hisB, Imidazoleglycerol-phosphate dehydratase, Bacillus subtilis

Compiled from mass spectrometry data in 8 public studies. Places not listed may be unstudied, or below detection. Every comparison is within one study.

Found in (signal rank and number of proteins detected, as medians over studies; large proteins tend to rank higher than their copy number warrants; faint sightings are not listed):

• pellicle biofilm — #490 of 2500 (1 study)
• spores and germinating cells — #710 of 1500 (1 study)
• cultured cells — #700 of 1200 (3 studies, 420 to 720)
• spores — #890 of 1800 (1 study)

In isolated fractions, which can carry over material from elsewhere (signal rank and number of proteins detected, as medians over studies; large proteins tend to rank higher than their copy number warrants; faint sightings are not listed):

• cultured cells, cytosol — #260 of 1100 (1 study)

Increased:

• 3% ethanol (60 min) vs untreated — Bacillus subtilis PY79 wild-type cells — quantified only in WT ethanol (n=3)
• 3% ethanol (60 min) vs untreated, in stressosome deletion strain — Bacillus subtilis PY79 cells with clean deletion of rsbRA-rsbS and all other stressosome components — quantified only in Deletion ethanol (n=3)
• 3% ethanol (60 min) vs untreated, in rsbRA/rsbS stop-codon strain — Bacillus subtilis PY79 cells with stop codons in rsbRA and rsbS and deletion of other stressosome components — quantified only in Stop ethanol (n=3)